**LOC107051197 – Peter pan homolog in Gallus gallus**

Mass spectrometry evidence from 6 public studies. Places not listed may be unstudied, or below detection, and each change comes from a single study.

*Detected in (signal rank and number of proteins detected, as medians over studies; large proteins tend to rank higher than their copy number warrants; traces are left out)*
• DT40 cells | #730 of 4100 (1 study)
• midbrain | #1500 of 5800 (1 study)
• liver | #1500 of 5300 (1 study)
• chondrogenic micromass culture | #1900 of 5900 (1 study)
• bursa of Fabricius (Gallus gallus with Reticuloendotheliosis virus) | #2300 of 5600 (1 study)

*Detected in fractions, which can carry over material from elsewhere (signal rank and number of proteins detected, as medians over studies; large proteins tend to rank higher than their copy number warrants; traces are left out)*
• DT40 cells, chromatin | #160 of 4200 (1 study)
• cultured cells, chromosome scaffold | #65 of 300 (1 study)

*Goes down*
• chondrogenic micromass cultures from chicken embryonic limb bud chondroprogenitor cells | day 15 vs day 1 of chondrogenic culture | 1.9× (n=3)
• chondrogenic micromass cultures from chicken embryonic limb bud chondroprogenitor cells | day 6 vs day 1 of chondrogenic culture | 2.6× (n=3)